## N-(2-Furoyl)glycine

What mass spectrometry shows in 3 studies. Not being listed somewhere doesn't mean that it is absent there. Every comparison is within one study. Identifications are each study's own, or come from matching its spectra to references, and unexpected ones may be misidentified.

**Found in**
- urine (Mus musculus): 2 studies
- urine (Mus musculus with Clostridium sporogenes): 2 studies
- urine (Homo sapiens): 1 study
- urine (Mus musculus with Bacteroides thetaiotaomicron with Collinsella aerofaciens with Eubacterium rectale with Parabacteroides distasonis with Edwardsiella tarda): 1 study
- urine (Mus musculus with Bacteroides thetaiotaomicron with Collinsella aerofaciens with Eubacterium rectale with Parabacteroides distasonis with Edwardsiella tarda with Clostridium sporogenes): 1 study
- urine (Mus musculus with Bacteroides thetaiotaomicron): 1 study
- urine (Mus musculus with Anaerostipes sp.): 1 study
- urine (Mus musculus with Citrobacter portucalensis): 1 study

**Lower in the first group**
- urine of adult male Swiss Webster mice | conventional microbiota vs germ-free | 2.1x (n=3)